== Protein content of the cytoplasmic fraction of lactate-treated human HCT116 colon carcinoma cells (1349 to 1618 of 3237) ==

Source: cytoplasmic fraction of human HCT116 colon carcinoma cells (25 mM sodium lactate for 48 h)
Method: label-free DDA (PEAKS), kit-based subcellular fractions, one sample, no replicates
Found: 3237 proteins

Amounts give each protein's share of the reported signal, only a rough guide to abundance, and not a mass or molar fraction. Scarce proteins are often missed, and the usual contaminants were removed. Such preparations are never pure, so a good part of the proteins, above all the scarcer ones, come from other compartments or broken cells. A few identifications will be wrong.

Protein IWS1 homolog (IWS1): 50 ppm, known location: nucleus; Ubiquitin-like protein ISG15 (ISG15): 50 ppm, known location: cytoplasm and secreted; Sodium/potassium-transporting ATPase subunit beta-3 (ATP1B3): 50 ppm, known location: apical cell membrane and basolateral cell membrane; Zinc finger RNA-binding protein (ZFR): 50 ppm, known location: nucleus and cytoplasm; Nucleobindin-2 (NUCB2): 50 ppm, known location: Golgi and membrane; Protein NipSnap homolog 2 (NIPSNAP2): 50 ppm, known location: mitochondrion; Splicing factor 3B subunit 5 (SF3B5): 50 ppm, known location: nucleus; DNA-directed RNA polymerases I and III subunit RPAC2 (POLR1D): 50 ppm, known location: nucleus and nucleolus; Nuclear pore complex protein Nup98-Nup96 (NUP98): 50 ppm, known location: nucleus and nuclear pore complex; Peptidyl-prolyl cis-trans isomerase-like 3 (PPIL3): 49 ppm; ADP-ribosylation factor-like protein 8A (ARL8A): 49 ppm, known location: late endosome membrane and lysosome; Large ribosomal subunit protein uL10m (MRPL10): 49 ppm, known location: mitochondrion; Proteasome assembly chaperone 1 (PSMG1): 49 ppm, known location: cytoplasm and endoplasmic reticulum; Probable ATP-dependent RNA helicase DDX20 (DDX20): 49 ppm, known location: cytoplasm and nucleus; Polymerase delta-interacting protein 2 (POLDIP2): 49 ppm, known location: mitochondrion and nucleus; Nardilysin (NRDC): 48 ppm, known location: mitochondrion and cell projection; Inverted formin-2 (INF2): 48 ppm, known location: cytoplasm and perinuclear region; Cytoskeleton-associated protein 5 (CKAP5): 48 ppm, known location: cytoplasm and cytoskeleton; Prefoldin subunit 1 (PFDN1): 48 ppm; AP-1 complex subunit gamma-1 (AP1G1): 48 ppm, known location: Golgi and cytoplasmic vesicle.
E3 ubiquitin-protein ligase UBR5 (UBR5): 48 ppm, known location: nucleus and cytoplasm; Protein FAM98B (FAM98B): 48 ppm, known location: nucleus and cytoplasm; Serine/threonine-protein phosphatase 2A catalytic subunit alpha isoform (PPP2CA): 48 ppm, known location: cytoplasm and nucleus; Tubulin-specific chaperone D (TBCD): 48 ppm, known location: cell junction and tight junction; Serine/threonine-protein phosphatase 4 regulatory subunit 2 (PPP4R2): 48 ppm, known location: cytoplasm and cytoskeleton; Ganglioside GM2 activator (GM2A): 48 ppm, known location: lysosome; Envoplakin (EVPL): 48 ppm, known location: cell junction and desmosome; Protein mono-ADP-ribosyltransferase PARP4 (PARP4): 48 ppm, known location: cytoplasm and nucleus; Exosome complex component RRP45 (EXOSC9): 47 ppm, known location: cytoplasm and nucleus; Exosome complex component RRP42 (EXOSC7): 47 ppm, known location: nucleus and nucleolus; Multiple inositol polyphosphate phosphatase 1 (MINPP1): 47 ppm, known location: endoplasmic reticulum and secreted; RNA polymerase-associated protein LEO1 (LEO1): 47 ppm, known location: nucleus; Protein phosphatase 1 regulatory subunit 7 (PPP1R7): 47 ppm, known location: nucleus; Far upstream element-binding protein 3 (FUBP3): 47 ppm, known location: nucleus; Peptidyl-prolyl cis-trans isomerase NIMA-interacting 1 (PIN1): 47 ppm, known location: nucleus and cytoplasm; SAP30-binding protein (SAP30BP): 47 ppm, known location: nucleus; BUB3-interacting and GLEBS motif-containing protein ZNF207 (ZNF207): 47 ppm, known location: nucleus and chromosome; Nucleolar transcription factor 1 (UBTF): 47 ppm, known location: nucleus and nucleolus; Large ribosomal subunit protein mL38 (MRPL38): 47 ppm, known location: mitochondrion; RNA-binding protein 12 (RBM12): 47 ppm, known location: nucleus.
Plakophilin-3 (PKP3): 46 ppm, known location: nucleus and cell junction; Small ribosomal subunit protein uS5m (MRPS5): 46 ppm, known location: mitochondrion; Ribulose-phosphate 3-epimerase (RPE): 46 ppm; 3-hydroxyisobutyryl-CoA hydrolase, mitochondrial (HIBCH): 46 ppm, known location: mitochondrion; Cytoplasmic dynein 1 intermediate chain 2 (DYNC1I2): 46 ppm, known location: cytoplasm and cytoskeleton; Survival of motor neuron-related-splicing factor 30 (SMNDC1): 46 ppm, known location: nucleus and cajal body; Syntenin-1 (SDCBP): 46 ppm, known location: cell junction and focal adhesion; Carbamoyl-phosphate synthase [ammonia], mitochondrial (CPS1): 46 ppm, known location: mitochondrion and nucleus; Dynein light chain 1, cytoplasmic (DYNLL1): 46 ppm, known location: cytoplasm and cytoskeleton; Nucleolysin TIAR (TIAL1): 46 ppm, known location: nucleus and cytoplasm; Clathrin light chain B (CLTB): 46 ppm, known location: cytoplasmic vesicle membrane and membrane; YTH domain-containing protein 1 (YTHDC1): 46 ppm, known location: nucleus; ERBB receptor feedback inhibitor 1 (ERRFI1): 46 ppm, known location: cytoplasm and cell membrane; Inactive C-alpha-formylglycine-generating enzyme 2 (SUMF2): 45 ppm, known location: endoplasmic reticulum; Uridine 5'-monophosphate synthase (UMPS): 45 ppm; Zinc finger CCCH domain-containing protein 15 (ZC3H15): 45 ppm, known location: cytoplasm and nucleus; Guanine nucleotide-binding protein G(I)/G(S)/G(T) subunit beta-2 (GNB2): 45 ppm, known location: cytoplasm and perinuclear region; Short-chain specific acyl-CoA dehydrogenase, mitochondrial (ACADS): 45 ppm, known location: mitochondrion; Nuclear pore complex protein Nup153 (NUP153): 45 ppm, known location: nucleus and nuclear pore complex; Pleiotropic regulator 1 (PLRG1): 45 ppm, known location: nucleus.
Melanoma-associated antigen D2 (MAGED2): 45 ppm; Oxaloacetate tautomerase FAHD2A, mitochondrial (FAHD2A): 45 ppm, known location: mitochondrion; Programmed cell death protein 5 (PDCD5): 45 ppm; ADP-ribosylhydrolase ARH3 (ADPRS): 45 ppm, known location: nucleus and cytoplasm; Alpha-adducin (ADD1): 44 ppm, known location: cytoplasm and cytoskeleton; Symplekin (SYMPK): 44 ppm, known location: cytoplasm and cytoskeleton; Cytokine receptor-like factor 3 (CRLF3): 44 ppm, known location: cytoplasm; Nucleoporin Nup43 (NUP43): 44 ppm, known location: chromosome and centromere; DNA damage-binding protein 2 (DDB2): 44 ppm, known location: nucleus and chromosome; COP9 signalosome complex subunit 5 (COPS5): 44 ppm, known location: cytoplasm and cytosol; Acid ceramidase (ASAH1): 44 ppm, known location: lysosome and secreted; Xaa-Arg dipeptidase (PM20D2): 44 ppm; Myosin-14 (MYH14): 44 ppm; Protein KRI1 homolog (KRI1): 44 ppm; Putative peptidyl-tRNA hydrolase PTRHD1 (PTRHD1): 44 ppm; Protein ZNRD2 (ZNRD2): 44 ppm, known location: cytoplasm; Spliceosome-associated protein CWC15 homolog (CWC15): 44 ppm, known location: nucleus; Histone deacetylase complex subunit SAP18 (SAP18): 43 ppm, known location: nucleus and cytoplasm; RNA-binding protein 28 (RBM28): 43 ppm, known location: nucleus and nucleolus; Branched-chain-amino-acid aminotransferase, mitochondrial (BCAT2): 43 ppm, known location: mitochondrion.
RNA-binding protein 10 (RBM10): 43 ppm, known location: nucleus; Cytosolic iron-sulfur assembly component 2B (CIAO2B): 43 ppm, known location: nucleus and cytoplasm; Protein enabled homolog (ENAH): 43 ppm, known location: cytoplasm and cytoskeleton; Caveolin-1 (CAV1): 43 ppm, known location: Golgi and cell membrane; Beta-2-microglobulin (B2M): 43 ppm, known location: secreted and cell surface; Carbonic anhydrase 2 (CA2): 43 ppm, known location: cytoplasm and cell membrane; 45 kDa calcium-binding protein (SDF4): 43 ppm, known location: Golgi and cytoplasm; Serine/threonine-protein phosphatase 4 regulatory subunit 3A (PPP4R3A): 43 ppm, known location: cytoplasm and cytoskeleton; E3 ubiquitin-protein ligase TRIM33 (TRIM33): 42 ppm, known location: nucleus; Serine/threonine-protein phosphatase 6 regulatory subunit 3 (PPP6R3): 42 ppm, known location: cytoplasm and nucleus; N-acetyltaurine hydrolase (PTER): 42 ppm, known location: cytoplasm and cytosol; Tubulin alpha-1A chain (TUBA1A): 42 ppm, known location: cytoplasm and cytoskeleton; LRP chaperone MESD (MESD): 42 ppm, known location: endoplasmic reticulum; UDP-N-acetylglucosamine--peptide N-acetylglucosaminyltransferase 110 kDa subunit (OGT): 42 ppm, known location: nucleus and cytoplasm; Hydroxysteroid dehydrogenase-like protein 2 (HSDL2): 42 ppm, known location: peroxisome and mitochondrion; Rap1 GTPase-GDP dissociation stimulator 1 (RAP1GDS1): 42 ppm, known location: cytoplasm and cytosol; Ribose-phosphate pyrophosphokinase 1 (PRPS1): 42 ppm; Polyadenylate-binding protein-interacting protein 1 (PAIP1): 42 ppm, known location: cytoplasm; E3 ubiquitin-protein ligase ARIH1 (ARIH1): 42 ppm, known location: cytoplasm and nucleus; Gephyrin (GPHN): 42 ppm, known location: postsynaptic cell membrane and cell membrane.
3'-5' exoribonuclease 1 (ERI1): 42 ppm, known location: cytoplasm and nucleus; Heme-binding protein 2 (HEBP2): 42 ppm, known location: cytoplasm and mitochondrion; Bystin (BYSL): 42 ppm, known location: cytoplasm and nucleus; Density-regulated protein (DENR): 42 ppm, known location: cytoplasm; Huntingtin-interacting protein K (HYPK): 42 ppm, known location: nucleus and cytoplasm; Large ribosomal subunit protein mL50 (MRPL50): 41 ppm, known location: mitochondrion; Poly(A)-specific ribonuclease PARN (PARN): 41 ppm, known location: nucleus and cytoplasm; Lysosomal protective protein (CTSA): 41 ppm, known location: lysosome; Protein PRRC2A (PRRC2A): 41 ppm, known location: cytoplasm and nucleus; Elongation factor G, mitochondrial (GFM1): 41 ppm, known location: mitochondrion; Vesicle-fusing ATPase (NSF): 40 ppm, known location: cytoplasm; Cation-independent mannose-6-phosphate receptor (IGF2R): 40 ppm, known location: Golgi and endosome membrane; Epithelial splicing regulatory protein 1 (ESRP1): 40 ppm, known location: nucleus; Nucleoporin Nup37 (NUP37): 40 ppm, known location: chromosome and centromere; Exosome complex component CSL4 (EXOSC1): 40 ppm, known location: nucleus and nucleolus; Ubiquitin recognition factor in ER-associated degradation protein 1 (UFD1): 40 ppm, known location: nucleus and cytoplasm; Transmembrane 9 superfamily member 2 (TM9SF2): 40 ppm, known location: endosome membrane and Golgi; Gamma-synuclein (SNCG): 40 ppm, known location: cytoplasm and perinuclear region; Zinc finger CCCH domain-containing protein 18 (ZC3H18): 40 ppm, known location: nucleus; E3 ubiquitin-protein ligase BRE1B (RNF40): 40 ppm, known location: nucleus.
DnaJ homolog subfamily B member 11 (DNAJB11): 40 ppm, known location: endoplasmic reticulum; Structural maintenance of chromosomes protein 3 (SMC3): 40 ppm, known location: nucleus and chromosome; Dihydropteridine reductase (QDPR): 40 ppm; Large ribosomal subunit protein uL1m (MRPL1): 40 ppm, known location: mitochondrion; Phosducin-like protein 3 (PDCL3): 39 ppm, known location: cytoplasm and perinuclear region; Deoxynucleoside triphosphate triphosphohydrolase SAMHD1 (SAMHD1): 39 ppm, known location: nucleus and chromosome; GTPase-activating protein and VPS9 domain-containing protein 1 (GAPVD1): 39 ppm, known location: membrane and endosome; Porphobilinogen deaminase (HMBS): 39 ppm, known location: cytoplasm and cytosol; Phosphomannomutase 2 (PMM2): 39 ppm, known location: cytoplasm; Vasodilator-stimulated phosphoprotein (VASP): 39 ppm, known location: cytoplasm and cytoskeleton; Ubiquitin-conjugating enzyme E2 variant 2 (UBE2V2): 39 ppm; Replication factor C subunit 1 (RFC1): 39 ppm, known location: nucleus; Ribosomal RNA processing protein 1 homolog B (RRP1B): 39 ppm, known location: nucleus and nucleolus; Sorting nexin-6 (SNX6): 39 ppm, known location: early endosome and early endosome membrane; Replication factor C subunit 5 (RFC5): 39 ppm, known location: nucleus; Protein lin-7 homolog C (LIN7C): 39 ppm, known location: cell membrane and basolateral cell membrane; Hsp70-binding protein 1 (HSPBP1): 39 ppm; Glutamate--cysteine ligase catalytic subunit (GCLC): 39 ppm; Probable ATP-dependent RNA helicase DDX52 (DDX52): 39 ppm, known location: nucleus and nucleolus; Early endosome antigen 1 (EEA1): 38 ppm, known location: cytoplasm and early endosome membrane.
Kinesin light chain 1 (KLC1): 38 ppm, known location: cell projection and growth cone; General transcription factor 3C polypeptide 4 (GTF3C4): 38 ppm, known location: nucleus; PEST proteolytic signal-containing nuclear protein (PCNP): 38 ppm, known location: nucleus; 3-oxoacyl-[acyl-carrier-protein] synthase, mitochondrial (OXSM): 38 ppm, known location: mitochondrion; Utrophin (UTRN): 38 ppm, known location: postsynaptic cell membrane and cytoplasm; Protein PRRC2C (PRRC2C): 38 ppm, known location: cytoplasm and stress granule; Caspase-7 (CASP7): 38 ppm, known location: cytoplasm and cytosol; Large ribosomal subunit protein mL65 (MRPS30): 38 ppm, known location: mitochondrion; Deaminated glutathione amidase (NIT1): 38 ppm, known location: mitochondrion and cytoplasm; Negative elongation factor B (NELFB): 38 ppm, known location: nucleus; Zinc finger CCCH-type antiviral protein 1 (ZC3HAV1): 38 ppm, known location: cytoplasm and nucleus; PHD finger protein 6 (PHF6): 38 ppm, known location: nucleus and nucleolus; Protein transport protein Sec31A (SEC31A): 38 ppm, known location: cytoplasm and cytoplasmic vesicle; CDKN2AIP N-terminal-like protein (CDKN2AIPNL): 38 ppm; NudC domain-containing protein 2 (NUDCD2): 38 ppm, known location: chromosome and centromere; Golgin subfamily A member 3 (GOLGA3): 38 ppm, known location: cytoplasm and Golgi; PDZ and LIM domain protein 7 (PDLIM7): 37 ppm, known location: cytoplasm and cytoskeleton; Tyrosine--tRNA ligase, mitochondrial (YARS2): 37 ppm, known location: mitochondrion; Zinc finger C3HC-type protein 1 (ZC3HC1): 37 ppm, known location: nucleus; CXXC motif containing zinc binding protein (CZIB): 37 ppm.
Metastasis-associated protein MTA1 (MTA1): 37 ppm, known location: nucleus and cytoplasm; Actin-related protein 2/3 complex subunit 5-like protein (ARPC5L): 37 ppm, known location: cytoplasm and cytoskeleton; Lysine-specific histone demethylase 1A (KDM1A): 37 ppm, known location: nucleus and chromosome; Large ribosomal subunit protein uL4m (MRPL4): 37 ppm, known location: mitochondrion; Lysosome-associated membrane glycoprotein 2 (LAMP2): 37 ppm, known location: lysosome and endosome membrane; SAP domain-containing ribonucleoprotein (SARNP): 37 ppm, known location: nucleus; Deoxyhypusine hydroxylase (DOHH): 37 ppm; EF-hand domain-containing protein D2 (EFHD2): 37 ppm, known location: membrane raft; Large ribosomal subunit protein mL64 (GADD45GIP1): 36 ppm, known location: mitochondrion and nucleus; Translation machinery-associated protein 16 (TMA16): 36 ppm, known location: nucleus; Nuclear ubiquitous casein and cyclin-dependent kinase substrate 1 (NUCKS1): 36 ppm, known location: nucleus and chromosome; WD repeat-containing protein 3 (WDR3): 36 ppm, known location: nucleus and nucleolus; Cofilin-2 (CFL2): 36 ppm, known location: nucleus and cytoplasm; SWI/SNF complex subunit SMARCC2 (SMARCC2): 36 ppm, known location: nucleus; Exosome complex component RRP46 (EXOSC5): 36 ppm, known location: nucleus and nucleolus; Cullin-4A (CUL4A): 36 ppm; GTP:AMP phosphotransferase AK3, mitochondrial (AK3): 36 ppm, known location: mitochondrion; Phosphatidylinositol transfer protein beta isoform (PITPNB): 36 ppm, known location: Golgi and endoplasmic reticulum; MKI67 FHA domain-interacting nucleolar phosphoprotein (NIFK): 36 ppm, known location: nucleus and nucleolus; CCR4-NOT transcription complex subunit 9 (CNOT9): 36 ppm, known location: nucleus and cytoplasm.
A-kinase anchor protein 8 (AKAP8): 36 ppm, known location: nucleus and nucleolus; Set1/Ash2 histone methyltransferase complex subunit ASH2 (ASH2L): 36 ppm, known location: nucleus; Endophilin-A2 (SH3GL1): 36 ppm, known location: cytoplasm and early endosome membrane; Beta-hexosaminidase subunit alpha (HEXA): 36 ppm, known location: lysosome; Ubiquitin-protein ligase E3A (UBE3A): 35 ppm, known location: cytoplasm and nucleus; Selenide, water dikinase 1 (SEPHS1): 35 ppm, known location: cell membrane and nucleus; Cysteine-rich protein 1 (CRIP1): 35 ppm; Beta-galactosidase (GLB1): 35 ppm, known location: lysosome and cytoplasm; RNA-binding protein NOB1 (NOB1): 35 ppm, known location: nucleus; Ubiquitin-like domain-containing CTD phosphatase 1 (UBLCP1): 35 ppm, known location: nucleus; Charged multivesicular body protein 5 (CHMP5): 35 ppm, known location: cytoplasm and cytosol; Mitochondrial import inner membrane translocase subunit TIM44 (TIMM44): 35 ppm, known location: mitochondrion; 28S rRNA (cytosine-C(5))-methyltransferase (NSUN5): 35 ppm, known location: nucleus and nucleolus; Rabankyrin-5 (ANKFY1): 35 ppm, known location: cytoplasm and endosome membrane; CD2-associated protein (CD2AP): 35 ppm, known location: cytoplasm and cytoskeleton; Thymidine phosphorylase (TYMP): 34 ppm; 5'-3' exonuclease PLD3 (PLD3): 34 ppm, known location: endoplasmic reticulum and lysosome; Small ribosomal subunit protein uS17m (MRPS17): 34 ppm, known location: mitochondrion; Nucleolar protein 9 (NOP9): 34 ppm; Interferon-induced, double-stranded RNA-activated protein kinase (EIF2AK2): 34 ppm, known location: cytoplasm and nucleus.
Interferon-inducible double-stranded RNA-dependent protein kinase activator A (PRKRA): 34 ppm, known location: cytoplasm and perinuclear region; Prostaglandin reductase 2 (PTGR2): 34 ppm, known location: cytoplasm; Transducin beta-like protein 3 (TBL3): 34 ppm, known location: nucleus and nucleolus; Echinoderm microtubule-associated protein-like 2 (EML2): 34 ppm, known location: cytoplasm and cytoskeleton; Cytoplasmic FMR1-interacting protein 1 (CYFIP1): 34 ppm, known location: cytoplasm and perinuclear region; Sorting nexin-5 (SNX5): 34 ppm, known location: endosome and early endosome; Nuclear pore complex protein Nup205 (NUP205): 34 ppm, known location: nucleus and nuclear pore complex; Negative elongation factor A (NELFA): 34 ppm, known location: nucleus; Translational activator of cytochrome c oxidase 1 (TACO1): 34 ppm, known location: mitochondrion; RNA-binding protein 42 (RBM42): 34 ppm, known location: nucleus and cytoplasm; Large ribosomal subunit protein uL3m (MRPL3): 34 ppm, known location: mitochondrion; Splicing factor 3B subunit 6 (SF3B6): 34 ppm, known location: nucleus; Peptidyl-prolyl cis-trans isomerase-like 1 (PPIL1): 34 ppm, known location: nucleus; Peptidyl-prolyl cis-trans isomerase-like 4 (PPIL4): 34 ppm, known location: nucleus; Large ribosomal subunit protein uL15m (MRPL15): 34 ppm, known location: mitochondrion; Chromodomain-helicase-DNA-binding protein 7 (CHD7): 34 ppm, known location: nucleus and nucleolus; mRNA export factor RAE1 (RAE1): 34 ppm, known location: cytoplasm and nucleus; Structural maintenance of chromosomes flexible hinge domain-containing protein 1 (SMCHD1): 34 ppm, known location: chromosome; Spliceosome-associated protein CWC27 homolog (CWC27): 34 ppm, known location: nucleus; Protein CREG1 (CREG1): 34 ppm, known location: secreted.
Diablo IAP-binding mitochondrial protein (DIABLO): 34 ppm, known location: mitochondrion and cytoplasm; 5'-deoxynucleotidase HDDC2 (HDDC2): 34 ppm; Signal transducer and activator of transcription 1-alpha/beta (STAT1): 33 ppm, known location: cytoplasm and nucleus; Peptidyl-prolyl cis-trans isomerase FKBP9 (FKBP9): 33 ppm, known location: endoplasmic reticulum; Striatin-3 (STRN3): 33 ppm, known location: cytoplasm and membrane; ADP-ribosylation factor 4 (ARF4): 33 ppm, known location: Golgi and membrane; Alpha-2-macroglobulin receptor-associated protein (LRPAP1): 33 ppm, known location: rough endoplasmic reticulum lumen and endoplasmic reticulum; Large ribosomal subunit protein mL46 (MRPL46): 33 ppm, known location: mitochondrion; Protein-glutamine gamma-glutamyltransferase 2 (TGM2): 33 ppm, known location: cytoplasm and cytosol; Protein transport protein Sec23A (SEC23A): 33 ppm, known location: cytoplasmic vesicle and copii-coated vesicle membrane; Serine/threonine-protein phosphatase PP1-gamma catalytic subunit (PPP1CC): 33 ppm, known location: cytoplasm and nucleus; Ubiquitin carboxyl-terminal hydrolase 9X (USP9X): 33 ppm, known location: cytoplasm and cytosol; Discoidin, CUB and LCCL domain-containing protein 2 (DCBLD2): 33 ppm, known location: membrane; eIF5-mimic protein 1 (BZW2): 33 ppm, known location: cytoplasm; Elongator complex protein 1 (ELP1): 33 ppm, known location: cytoplasm and nucleus; La-related protein 7 (LARP7): 33 ppm, known location: nucleus and nucleoplasm; Endothelial differentiation-related factor 1 (EDF1): 33 ppm, known location: cytoplasm and nucleus; Echinoderm microtubule-associated protein-like 4 (EML4): 33 ppm, known location: cytoplasm and cytoskeleton; Peptidyl-prolyl cis-trans isomerase FKBP2 (FKBP2): 33 ppm, known location: endoplasmic reticulum; Sorting nexin-2 (SNX2): 33 ppm, known location: early endosome membrane and cell projection.
Pyruvate dehydrogenase phosphatase regulatory subunit, mitochondrial (PDPR): 33 ppm, known location: mitochondrion; Pre-mRNA-splicing factor SPF27 (BCAS2): 33 ppm, known location: nucleus and nucleolus; Vacuolar protein sorting-associated protein 4B (VPS4B): 33 ppm, known location: late endosome membrane; Alanyl-tRNA editing protein Aarsd1 (AARSD1): 32 ppm, known location: cytoplasm; Hexokinase-2 (HK2): 32 ppm, known location: mitochondrion and cytoplasm; Cdc42-interacting protein 4 (TRIP10): 32 ppm, known location: cytoplasm and cytoskeleton; FMR1-interacting protein NUFIP2 (NUFIP2): 32 ppm, known location: nucleus and cytoplasm; Splicing regulatory glutamine/lysine-rich protein 1 (SREK1): 32 ppm, known location: nucleus; Protein scribble homolog (SCRIB): 32 ppm, known location: cell membrane and cell junction; AP-2 complex subunit alpha-2 (AP2A2): 32 ppm, known location: cell membrane and membrane; Phosphatidylinositol-binding clathrin assembly protein (PICALM): 32 ppm, known location: cell membrane and membrane; Exosome complex component RRP43 (EXOSC8): 32 ppm, known location: cytoplasm and nucleus; Rho guanine nucleotide exchange factor 1 (ARHGEF1): 32 ppm, known location: cytoplasm and membrane; Zinc finger protein 428 (ZNF428): 32 ppm; Gem-associated protein 4 (GEMIN4): 32 ppm, known location: cytoplasm and nucleus; Glutathione S-transferase theta-2B (GSTT2B): 32 ppm, known location: cytoplasm and cytosol; Ubiquitin domain-containing protein UBFD1 (UBFD1): 32 ppm; Large ribosomal subunit protein mL37 (MRPL37): 31 ppm, known location: mitochondrion; Isocitrate dehydrogenase [NAD] subunit beta, mitochondrial (IDH3B): 31 ppm, known location: mitochondrion; Phosphoribosyl pyrophosphate synthase-associated protein 2 (PRPSAP2): 31 ppm.
Nuclear pore complex protein Nup107 (NUP107): 31 ppm, known location: nucleus and nuclear pore complex; Large ribosomal subunit protein bL19m (MRPL19): 31 ppm, known location: mitochondrion; ARF GTPase-activating protein GIT1 (GIT1): 31 ppm, known location: cytoplasm and synapse; Nck-associated protein 1 (NCKAP1): 31 ppm, known location: cell membrane and cell projection; WD repeat-containing protein 26 (WDR26): 31 ppm, known location: cytoplasm and nucleus; Thymidylate kinase (DTYMK): 31 ppm; Ras-related protein Rab-10 (RAB10): 31 ppm, known location: cytoplasmic vesicle membrane and Golgi; Mitochondrial genome maintenance exonuclease 1 (MGME1): 31 ppm, known location: mitochondrion; Transcription elongation factor SPT4 (SUPT4H1): 31 ppm, known location: nucleus; SWI/SNF-related matrix-associated actin-dependent regulator of chromatin subfamily A member 4 (SMARCA4): 31 ppm, known location: nucleus.